# PFKM ATP-dependent 6-phosphofructokinase in Macaca fascicularis

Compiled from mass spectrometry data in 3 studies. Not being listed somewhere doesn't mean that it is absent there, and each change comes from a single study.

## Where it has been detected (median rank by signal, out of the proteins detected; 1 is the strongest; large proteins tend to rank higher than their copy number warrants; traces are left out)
* spinal cord: rank 83 of 5200 (1 study)
* cerebral cortex: rank 120 of 5300 (1 study)
* sperm: rank 240 of 1500 (1 study)

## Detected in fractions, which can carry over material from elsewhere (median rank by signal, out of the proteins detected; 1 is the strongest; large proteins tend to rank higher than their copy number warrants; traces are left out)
* cerebral cortex, synaptosomes: rank 1200 of 7900 (1 study)